WHiTe (Drosophila) related ABC transporter (wht-2), Caenorhabditis elegans [P90746]

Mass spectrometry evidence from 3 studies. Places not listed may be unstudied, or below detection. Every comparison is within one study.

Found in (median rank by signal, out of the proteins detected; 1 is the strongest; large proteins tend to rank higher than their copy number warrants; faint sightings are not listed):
- young adult  no. 2600 of 5400 (1 study)
- whole organism  no. 3500 of 5300 (1 study)

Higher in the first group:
- whole adult Caenorhabditis elegans worms fed E. coli HT115 | adult day 12 vs adult day 2, both control RNAi | 1.8× (n=5)